# Dmel\CG4884, MIP05919p, Drosophila melanogaster

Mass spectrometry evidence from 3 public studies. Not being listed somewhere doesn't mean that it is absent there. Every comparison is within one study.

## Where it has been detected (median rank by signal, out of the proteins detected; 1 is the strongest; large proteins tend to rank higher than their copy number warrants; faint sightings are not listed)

prepupa [no. 4500 of 6900 (1 study)]

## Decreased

indirect flight muscles of adult Drosophila melanogaster | salm knockdown vs wild type | 1.7× (n=2)

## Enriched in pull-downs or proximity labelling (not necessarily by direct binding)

oligo-dT polyA+ RNA pull-downs from Drosophila S2 cells | formaldehyde crosslinked vs non-crosslinked | 47× (n=3)

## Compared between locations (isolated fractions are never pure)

Drosophila melanogaster | jump muscle vs flight muscle | 4.6× lower (n=2)